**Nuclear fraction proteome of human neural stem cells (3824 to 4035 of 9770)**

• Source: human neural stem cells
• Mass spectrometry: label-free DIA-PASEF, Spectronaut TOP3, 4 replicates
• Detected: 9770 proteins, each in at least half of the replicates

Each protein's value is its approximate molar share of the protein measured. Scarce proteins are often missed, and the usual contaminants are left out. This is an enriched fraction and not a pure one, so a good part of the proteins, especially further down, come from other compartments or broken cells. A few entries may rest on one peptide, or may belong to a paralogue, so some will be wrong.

| rank | gene name | protein | abundance (ppm) | found in | usual location |
| --- | --- | --- | --- | --- | --- |
| 3824 | PKNOX2 | Homeobox protein PKNOX2 | 38 | 4/4 | nucleus |
| 3825 | PPP1R9A | Neurabin-1 | 38 | 4/4 | cytoplasm and cytoskeleton |
| 3826 | BCKDK | Branched-chain alpha-ketoacid dehydrogenase kinase | 38 | 4/4 | mitochondrion |
| 3827 | PITHD1 | PITH domain-containing protein 1 | 38 | 4/4 | cytoplasm |
| 3828 | FHOD3 | FH1/FH2 domain-containing protein 3 | 38 | 4/4 | cytoplasm and cytoskeleton |
| 3829 | GTF2H3 | General transcription factor IIH subunit 3 | 38 | 4/4 | nucleus |
| 3830 | MANBA | Beta-mannosidase | 38 | 4/4 | lysosome |
| 3831 | MRPL13 | Large ribosomal subunit protein uL13m | 38 | 4/4 | mitochondrion |
| 3832 | COPG1 | Coatomer subunit gamma-1 | 38 | 4/4 | cytoplasm and Golgi |
| 3833 | DERPC | Decreased expression in renal and prostate cancer protein | 38 | 4/4 | nucleus |
| 3834 | SKI | Ski oncogene | 38 | 4/4 | nucleus |
| 3835 | MED4 | Mediator of RNA polymerase II transcription subunit 4 | 38 | 4/4 | nucleus |
| 3836 | NDUFAF7 | Protein arginine methyltransferase NDUFAF7, mitochondrial | 38 | 4/4 | mitochondrion |
| 3837 | EFR3B | Protein EFR3 homolog B | 38 | 4/4 | cell membrane and cytoplasm |
| 3838 | ANKRD46 | Ankyrin repeat domain-containing protein 46 | 38 | 4/4 | membrane |
| 3839 | RAP1GDS1 | Rap1 GTPase-GDP dissociation stimulator 1 | 38 | 4/4 | cytoplasm and cytosol |
| 3840 | IARS2 | Isoleucine--tRNA ligase, mitochondrial | 38 | 4/4 | mitochondrion |
| 3841 | ZCCHC17 | Zinc finger CCHC domain-containing protein 17 | 38 | 4/4 | nucleus and nucleolus |
| 3842 | MAD2L1BP | MAD2L1-binding protein | 38 | 4/4 | nucleus and cytoplasm |
| 3843 | GRPEL1 | GrpE protein homolog 1, mitochondrial | 38 | 4/4 | mitochondrion |
| 3844 | SS18 | Protein SSXT | 38 | 4/4 | nucleus |
| 3845 | TXLNG | Gamma-taxilin | 38 | 4/4 | nucleus and cytoplasm |
| 3846 | GUF1 | Translation factor GUF1, mitochondrial | 38 | 4/4 | mitochondrion |
| 3847 | TASOR2 | Protein TASOR 2 | 38 | 4/4 |  |
| 3848 | TRPM7 | Transient receptor potential cation channel subfamily M member 7 | 38 | 4/4 | cell membrane and cytoplasmic vesicle membrane |
| 3849 | MAFF | Transcription factor MafF | 38 | 4/4 | nucleus |
| 3850 | APH1A | Gamma-secretase subunit APH-1A | 38 | 4/4 | endoplasmic reticulum and Golgi |
| 3851 | ITFG1 | T-cell immunomodulatory protein | 38 | 4/4 | secreted and membrane |
| 3852 | DCBLD2 | Discoidin, CUB and LCCL domain-containing protein 2 | 38 | 4/4 | membrane |
| 3853 | ARHGAP1 | Rho GTPase-activating protein 1 | 38 | 4/4 | cytoplasm |
| 3854 | DGCR8 | Microprocessor complex subunit DGCR8 | 37 | 4/4 | nucleus and nucleolus |
| 3855 | TEFM | Transcription elongation factor, mitochondrial | 37 | 4/4 | mitochondrion |
| 3856 | CDC20 | Cell division cycle protein 20 homolog | 37 | 4/4 | cytoplasm and cytoskeleton |
| 3857 | HLA-C | HLA class I histocompatibility antigen, C alpha chain | 37 | 4/4 | cell membrane and endoplasmic reticulum |
| 3858 | SYNGR3 | Synaptogyrin-3 | 37 | 4/4 | cytoplasmic vesicle and secretory vesicle |
| 3859 | ADISSP | Adipose-secreted signaling protein | 37 | 4/4 | secreted |
| 3860 | TRPT1 | tRNA 2'-phosphotransferase 1 | 37 | 4/4 |  |
| 3861 | PRPF18 | Pre-mRNA-splicing factor 18 | 37 | 4/4 | nucleus |
| 3862 | DOT1L | Histone-lysine N-methyltransferase, H3 lysine-79 specific | 37 | 4/4 | nucleus |
| 3863 | MRPL41 | Large ribosomal subunit protein mL41 | 37 | 4/4 | mitochondrion |
| 3864 | CHTF18 | Chromosome transmission fidelity protein 18 homolog | 37 | 4/4 | nucleus |
| 3865 | POLR3F | DNA-directed RNA polymerase III subunit RPC6 | 37 | 4/4 | nucleus |
| 3866 | NT5DC1 | 5'-nucleotidase domain-containing protein 1 | 37 | 4/4 |  |
| 3867 | MCCC2 | Methylcrotonoyl-CoA carboxylase beta chain, mitochondrial | 37 | 4/4 | mitochondrion |
| 3868 | DNAJB12 | DnaJ homolog subfamily B member 12 | 37 | 4/4 | endoplasmic reticulum and nucleus |
| 3869 | CERS1 | Ceramide synthase 1 | 37 | 4/4 | endoplasmic reticulum |
| 3870 | MAFG | Transcription factor MafG | 37 | 4/4 | nucleus |
| 3871 | PPP1R7 | Protein phosphatase 1 regulatory subunit 7 | 37 | 4/4 | nucleus |
| 3872 | FZD3 | Frizzled-3 | 37 | 4/4 | membrane and cell membrane |
| 3873 | EIF2D | Eukaryotic translation initiation factor 2D | 37 | 4/4 | cytoplasm |
| 3874 | PEG10 | Retrotransposon-derived protein PEG10 | 37 | 4/4 | extracellular vesicle membrane and cytoplasm |
| 3875 | PBXIP1 | Pre-B-cell leukemia transcription factor-interacting protein 1 | 37 | 4/4 | cytoplasm and cytoskeleton |
| 3876 | TJP3 | Tight junction protein ZO-3 | 37 | 4/4 | cell membrane and cell junction |
| 3877 | POM121C | Nuclear envelope pore membrane protein POM 121C | 37 | 4/4 | nucleus and nuclear pore complex |
| 3878 | POLG2 | DNA polymerase subunit gamma-2 | 37 | 4/4 | mitochondrion |
| 3879 | GNA12 | Guanine nucleotide-binding protein subunit alpha-12 | 37 | 4/4 | cell membrane and lateral cell membrane |
| 3880 | PAGR1 | PAXIP1-associated glutamate-rich protein 1 | 37 | 4/4 | nucleus |
| 3881 | OGFR | Opioid growth factor receptor | 37 | 4/4 | cytoplasm and nucleus |
| 3882 | SIX4 | Homeobox protein SIX4 | 37 | 4/4 | nucleus and cytoplasm |
| 3883 | FOCAD | Focadhesin | 37 | 4/4 | cell junction and focal adhesion |
| 3884 | FBXW11 | F-box/WD repeat-containing protein 11 | 37 | 4/4 | cytoplasm and nucleus |
| 3885 | TBK1 | Serine/threonine-protein kinase TBK1 | 37 | 4/4 | cytoplasm |
| 3886 | AKR7A2 | Aflatoxin B1 aldehyde reductase member 2 | 37 | 4/4 | mitochondrion and Golgi |
| 3887 | ANTXR2 | Anthrax toxin receptor 2 | 37 | 4/4 | cell membrane and endoplasmic reticulum |
| 3888 | ENSA | Alpha-endosulfine | 37 | 4/4 | cytoplasm |
| 3889 | PYGB | Glycogen phosphorylase, brain form | 37 | 4/4 |  |
| 3890 | CNTNAP1 | Contactin-associated protein 1 | 37 | 4/4 | membrane and cell junction |
| 3891 | RIOK1 | Serine/threonine-protein kinase RIO1 | 37 | 4/4 | cytoplasm and cytosol |
| 3892 | MITD1 | MIT domain-containing protein 1 | 37 | 4/4 | late endosome membrane and midbody |
| 3893 | POMK | Protein O-mannose kinase | 37 | 4/4 | endoplasmic reticulum |
| 3894 | PHLDB1 | Pleckstrin homology-like domain family B member 1 | 37 | 4/4 |  |
| 3895 | KDM6A | Lysine-specific demethylase 6A | 37 | 4/4 | nucleus |
| 3896 | NSUN6 | tRNA (cytosine(72)-C(5))-methyltransferase NSUN6 | 37 | 4/4 | cytoplasm |
| 3897 | CCN2 | CCN family member 2 | 37 | 4/4 | secreted and extracellular space |
| 3898 | CHRAC1 | Chromatin accessibility complex protein 1 | 37 | 4/4 | nucleus |
| 3899 | GOSR2 | Golgi SNAP receptor complex member 2 | 37 | 4/4 | Golgi and endoplasmic reticulum |
| 3900 | PROSER1 | Proline and serine-rich protein 1 | 37 | 4/4 |  |
| 3901 | CCNL2 | Cyclin-L2 | 37 | 4/4 | nucleus and nucleoplasm |
| 3902 | SP9 | Transcription factor Sp9 | 37 | 4/4 | nucleus |
| 3903 | ANXA7 | Annexin A7 | 37 | 4/4 |  |
| 3904 | WDR55 | WD repeat-containing protein 55 | 37 | 4/4 | nucleus and nucleolus |
| 3905 | PCM1 | Pericentriolar material 1 protein | 36 | 4/4 | cytoplasm and cytoskeleton |
| 3906 | TCTN3 | Tectonic-3 | 36 | 4/4 | membrane |
| 3907 | NECTIN3 | Nectin-3 | 36 | 4/4 | cell membrane and postsynaptic cell membrane |
| 3908 | CCDC90B | Coiled-coil domain-containing protein 90B, mitochondrial | 36 | 4/4 | mitochondrion |
| 3909 | TCF20 | Transcription factor 20 | 36 | 4/4 | nucleus |
| 3910 | AK3 | GTP:AMP phosphotransferase AK3, mitochondrial | 36 | 4/4 | mitochondrion |
| 3911 | WAC | WW domain-containing adapter protein with coiled-coil | 36 | 4/4 | nucleus |
| 3912 | TSPAN14 | Tetraspanin-14 | 36 | 4/4 | cell membrane |
| 3913 | FRS2 | Fibroblast growth factor receptor substrate 2 | 36 | 4/4 | endomembrane system |
| 3914 | VPS29 | Vacuolar protein sorting-associated protein 29 | 36 | 4/4 | cytoplasm and membrane |
| 3915 | STX16 | Syntaxin-16 | 36 | 4/4 | Golgi and cytoplasm |
| 3916 | MARCHF5 | E3 ubiquitin-protein ligase MARCHF5 | 36 | 4/4 | mitochondrion and endoplasmic reticulum |
| 3917 | SLC12A4 | Solute carrier family 12 member 4 | 36 | 4/4 | cell membrane |
| 3918 | UQCC1 | Ubiquinol-cytochrome c reductase complex assembly factor 1 | 36 | 4/4 | mitochondrion and cytoplasmic vesicle |
| 3919 | NLGN3 | Neuroligin-3 | 36 | 4/4 | cell membrane and synapse |
| 3920 | RALBP1 | RalA-binding protein 1 | 36 | 4/4 | cell membrane and cytoplasm |
| 3921 | ACAA2 | 3-ketoacyl-CoA thiolase, mitochondrial | 36 | 4/4 | mitochondrion |
| 3922 | CANT1 | Soluble calcium-activated nucleotidase 1 | 36 | 4/4 | endoplasmic reticulum and Golgi |
| 3923 | ZNF524 | Zinc finger protein 524 | 36 | 4/4 | nucleus |
| 3924 | HMG20B | SWI/SNF-related matrix-associated actin-dependent regulator of chromatin subfamily E member 1-related | 36 | 4/4 | nucleus and chromosome |
| 3925 | PSMB6 | Proteasome subunit beta type-6 | 36 | 4/4 | cytoplasm and nucleus |
| 3926 | UBQLN2 | Ubiquilin-2 | 36 | 4/4 | cytoplasm and nucleus |
| 3927 | RHEB | GTP-binding protein Rheb | 36 | 4/4 | endomembrane system and lysosome |
| 3928 | ECI2 | Enoyl-CoA delta isomerase 2 | 36 | 4/4 | mitochondrion and peroxisome |
| 3929 | RAP1B | Ras-related protein Rap-1b | 36 | 4/4 | cell membrane and cytoplasm |
| 3930 | NFATC2IP | NFATC2-interacting protein | 36 | 4/4 | nucleus and cytoplasm |
| 3931 | MRPS30 | Large ribosomal subunit protein mL65 | 36 | 4/4 | mitochondrion |
| 3932 | DHODH | Dihydroorotate dehydrogenase (quinone), mitochondrial | 36 | 4/4 | mitochondrion |
| 3933 | APLP2 | Amyloid beta precursor like protein 2 | 36 | 4/4 | cell membrane and nucleus |
| 3934 | SUMF2 | Inactive C-alpha-formylglycine-generating enzyme 2 | 36 | 4/4 | endoplasmic reticulum |
| 3935 | CAB39 | Calcium-binding protein 39 | 36 | 4/4 | cytoplasm |
| 3936 | COPG2 | Coatomer subunit gamma-2 | 36 | 4/4 | cytoplasm and cytosol |
| 3937 | TTC28 | Tetratricopeptide repeat protein 28 | 36 | 4/4 | cytoplasm and cytoskeleton |
| 3938 | MELK | Maternal embryonic leucine zipper kinase | 36 | 4/4 | cell membrane |
| 3939 | PRKAR1A | cAMP-dependent protein kinase type I-alpha regulatory subunit | 36 | 4/4 | cell membrane |
| 3940 | PNKD | Probable thioesterase PNKD | 36 | 4/4 | cell membrane and mitochondrion |
| 3941 | FAR1 | Fatty acyl-CoA reductase 1 | 36 | 4/4 | peroxisome |
| 3942 | THBS1 | Thrombospondin-1 | 36 | 4/4 | secreted and cell surface |
| 3943 | BEGAIN | Brain-enriched guanylate kinase-associated protein | 36 | 4/4 | cytoplasm and membrane |
| 3944 | CCDC88C | Protein Daple | 36 | 4/4 | cytoplasm and cell junction |
| 3945 | SREBF2 | Sterol regulatory element-binding protein 2 | 36 | 4/4 | endoplasmic reticulum and Golgi |
| 3946 | LAMA4 | Laminin subunit alpha-4 | 36 | 4/4 | secreted and extracellular space |
| 3947 | SLC1A4 | Neutral amino acid transporter A | 36 | 4/4 | membrane and melanosome |
| 3948 | AAR2 | Protein AAR2 homolog | 36 | 4/4 |  |
| 3949 | PTPA | Serine/threonine-protein phosphatase 2A activator | 36 | 4/4 | cytoplasm and nucleus |
| 3950 | DECR2 | Peroxisomal 2,4-dienoyl-CoA reductase [(3E)-enoyl-CoA-producing] | 36 | 4/4 | peroxisome |
| 3951 | CASP3 | Caspase-3 | 36 | 4/4 | cytoplasm |
| 3952 | MT-CO1 | Cytochrome c oxidase subunit 1 | 36 | 4/4 | mitochondrion |
| 3953 | ASB3 | Ankyrin repeat and SOCS box protein 3 | 36 | 4/4 | cytoplasm |
| 3954 | RAB2B | Ras-related protein Rab-2B | 36 | 4/4 | cell membrane and endoplasmic reticulum |
| 3955 | BRPF1 | Peregrin | 36 | 4/4 | nucleus and chromosome |
| 3956 | MT-ND3 | NADH-ubiquinone oxidoreductase chain 3 | 36 | 4/4 | mitochondrion |
| 3957 | TMED1 | Transmembrane emp24 domain-containing protein 1 | 36 | 4/4 | cell membrane and endoplasmic reticulum |
| 3958 | KIF14 | Kinesin-like protein KIF14 | 36 | 4/4 | nucleus and cytoplasm |
| 3959 | TICRR | Treslin | 36 | 4/4 | nucleus |
| 3960 | SMG8 | Nonsense-mediated mRNA decay factor SMG8 | 36 | 4/4 |  |
| 3961 | RASA2 | Ras GTPase-activating protein 2 | 36 | 4/4 | cytoplasm and perinuclear region |
| 3962 | MED27 | Mediator of RNA polymerase II transcription subunit 27 | 36 | 4/4 | nucleus |
| 3963 | TYW5 | tRNA wybutosine-synthesizing protein 5 | 36 | 3/4 |  |
| 3964 | STRADB | STE20-related kinase adapter protein beta | 36 | 4/4 | nucleus and cytoplasm |
| 3965 | ING5 | Inhibitor of growth protein 5 | 35 | 4/4 | nucleus and chromosome |
| 3966 | SSBP4 | Single-stranded DNA-binding protein 4 | 35 | 4/4 | nucleus |
| 3967 | POLR1D | Protein POLR1D, isoform 2 | 35 | 4/4 |  |
| 3968 | F8 | Coagulation factor VIII | 35 | 4/4 | secreted and extracellular space |
| 3969 | LYN | Tyrosine-protein kinase Lyn | 35 | 4/4 | cell membrane and nucleus |
| 3970 | RASSF8 | Ras association domain-containing protein 8 | 35 | 4/4 |  |
| 3971 | RPS21 | Small ribosomal subunit protein eS21 | 35 | 4/4 | cytoplasm and cytosol |
| 3972 | MRPL27 | Large ribosomal subunit protein bL27m | 35 | 4/4 | mitochondrion |
| 3973 | NDUFS5 | NADH dehydrogenase [ubiquinone] iron-sulfur protein 5 | 35 | 4/4 | mitochondrion |
| 3974 | PAPOLA | Poly(A) polymerase alpha | 35 | 4/4 | cytoplasm and nucleus |
| 3975 | COL26A1 | Collagen alpha-1(XXVI) chain | 35 | 4/4 | secreted and extracellular space |
| 3976 | NAB2 | NGFI-A-binding protein 2 | 35 | 4/4 | nucleus |
| 3977 | FLVCR1 | Choline/ethanolamine transporter FLVCR1 | 35 | 4/4 | cell membrane and mitochondrion |
| 3978 | TUBA4A | Tubulin alpha-4A chain | 35 | 4/4 | cytoplasm and cytoskeleton |
| 3979 | STRIP1 | Striatin-interacting protein 1 | 35 | 4/4 | cytoplasm |
| 3980 | ZFPL1 | Zinc finger protein-like 1 | 35 | 4/4 | Golgi |
| 3981 | TBC1D2B | TBC1 domain family member 2B | 35 | 4/4 | early endosome |
| 3982 | LEO1 | RNA polymerase-associated protein LEO1 | 35 | 4/4 | nucleus |
| 3983 | ZBTB5 | Zinc finger and BTB domain-containing protein 5 | 35 | 4/4 | nucleus |
| 3984 | CHMP2B | Charged multivesicular body protein 2b | 35 | 4/4 | cytoplasm and cytosol |
| 3985 | HEATR3 | HEAT repeat-containing protein 3 | 35 | 4/4 |  |
| 3986 | ESYT2 | Extended synaptotagmin-2 | 35 | 4/4 | cell membrane and endoplasmic reticulum |
| 3987 | MIDEAS | Mitotic deacetylase-associated SANT domain protein | 35 | 4/4 | nucleus |
| 3988 | COX20 | Cytochrome c oxidase assembly protein COX20, mitochondrial | 35 | 4/4 | mitochondrion |
| 3989 | AP1S2 | AP-1 complex subunit sigma-2 | 35 | 4/4 | Golgi and cytoplasmic vesicle membrane |
| 3990 | CTSB | Cathepsin B | 35 | 4/4 | lysosome and melanosome |
| 3991 | WBP4 | WW domain-binding protein 4 | 35 | 4/4 | nucleus |
| 3992 | FBXO11 | F-box only protein 11 | 35 | 4/4 | nucleus and chromosome |
| 3993 | BAP1 | Ubiquitin carboxyl-terminal hydrolase BAP1 | 35 | 4/4 | cytoplasm and nucleus |
| 3994 | ANKRD17 | Ankyrin repeat domain-containing protein 17 | 35 | 4/4 | cytoplasm and nucleus |
| 3995 | SP4 | Transcription factor Sp4 | 35 | 4/4 | nucleus |
| 3996 | MUTYH | Adenine DNA glycosylase | 35 | 4/4 | nucleus and mitochondrion |
| 3997 | CDC42EP4 | Cdc42 effector protein 4 | 35 | 4/4 | endomembrane system and cytoplasm |
| 3998 | LLGL2 | LLGL scribble cell polarity complex component 2 | 35 | 4/4 | cytoplasm |
| 3999 | SFT2D2 | Vesicle transport protein SFT2B | 35 | 4/4 | membrane |
| 4000 | MEX3B | RNA-binding protein MEX3B | 35 | 4/4 | nucleus and cytoplasm |
| 4001 | FOXRED1 | FAD-dependent oxidoreductase domain-containing protein 1 | 35 | 4/4 | mitochondrion |
| 4002 | DCTN6 | Dynactin subunit 6 | 35 | 4/4 | cytoplasm and cytoskeleton |
| 4003 | PDE12 | 2',5'-phosphodiesterase 12 | 35 | 4/4 | mitochondrion |
| 4004 | ACACB | Acetyl-CoA carboxylase 2 | 35 | 4/4 | mitochondrion |
| 4005 | TEX264 | Testis-expressed protein 264 | 35 | 4/4 | endoplasmic reticulum and cytoplasmic vesicle |
| 4006 | TRMT6 | tRNA (adenine(58)-N(1))-methyltransferase non-catalytic subunit TRM6 | 35 | 4/4 | nucleus |
| 4007 | MAP4K5 | Mitogen-activated protein kinase kinase kinase kinase 5 | 35 | 4/4 | cytoplasm |
| 4008 | EXTL2 | Exostosin-like 2 | 35 | 4/4 | endoplasmic reticulum and secreted |
| 4009 | B4GALT7 | Beta-1,4-galactosyltransferase 7 | 35 | 4/4 | Golgi |
| 4010 | SLC25A17 | Peroxisomal membrane protein PMP34 | 35 | 4/4 | cytoplasm and peroxisome |
| 4011 | SC5D | Lathosterol oxidase | 35 | 4/4 | endoplasmic reticulum |
| 4012 | ABHD16A | Phosphatidylserine lipase ABHD16A | 35 | 4/4 | membrane |
| 4013 | PPP1R12C | Protein phosphatase 1 regulatory subunit 12C | 35 | 4/4 | cytoplasm and cytoskeleton |
| 4014 | SLAIN1 | SLAIN motif-containing protein 1 | 35 | 4/4 | cytoplasm and cytoskeleton |
| 4015 | LRATD2 | Protein LRATD2 | 35 | 4/4 |  |
| 4016 | LAMTOR2 | Ragulator complex protein LAMTOR2 | 35 | 4/4 | late endosome membrane and lysosome |
| 4017 | ACOT9 | Acyl-coenzyme A thioesterase 9, mitochondrial | 35 | 4/4 | mitochondrion |
| 4018 | GXYLT1 | Glucoside xylosyltransferase 1 | 35 | 4/4 | membrane |
| 4019 | PEPD | Xaa-Pro dipeptidase | 35 | 4/4 |  |
| 4020 | CEP350 | Centrosome-associated protein 350 | 35 | 4/4 | cytoplasm and cytoskeleton |
| 4021 | CBL | E3 ubiquitin-protein ligase CBL | 35 | 4/4 | cytoplasm and cell membrane |
| 4022 | LRRN1 | Leucine-rich repeat neuronal protein 1 | 35 | 4/4 | membrane |
| 4023 | ACTA1 | Actin, alpha skeletal muscle | 35 | 4/4 | cytoplasm and cytoskeleton |
| 4024 | SPARC | SPARC | 35 | 4/4 | secreted and extracellular space |
| 4025 | MSANTD2 | Myb/SANT-like DNA-binding domain-containing protein 2 | 35 | 4/4 |  |
| 4026 | SLC25A22 | Mitochondrial glutamate carrier 1 | 35 | 4/4 | mitochondrion |
| 4027 | FMR1 | Fragile X messenger ribonucleoprotein 1 | 35 | 4/4 | cytoplasm and cytoplasmic ribonucleoprotein granule |
| 4028 | SURF1 | Surfeit locus protein 1 | 35 | 4/4 | mitochondrion |
| 4029 | KNSTRN | Small kinetochore-associated protein | 35 | 4/4 | nucleus and chromosome |
| 4030 | IGDCC4 | Immunoglobulin superfamily DCC subclass member 4 | 35 | 4/4 | cell membrane |
| 4031 | ITM2B | Integral membrane protein 2B | 35 | 4/4 | Golgi and cell membrane |
| 4032 | MRPS18A | Large ribosomal subunit protein mL66 | 35 | 4/4 | mitochondrion |
| 4033 | POU3F3 | POU domain, class 3, transcription factor 3 | 35 | 4/4 | nucleus |
| 4034 | KLF3 | Krueppel-like factor 3 | 34 | 4/4 | nucleus |
| 4035 | LRTM1 | Leucine-rich repeat and transmembrane domain-containing protein 1 | 34 | 4/4 | membrane |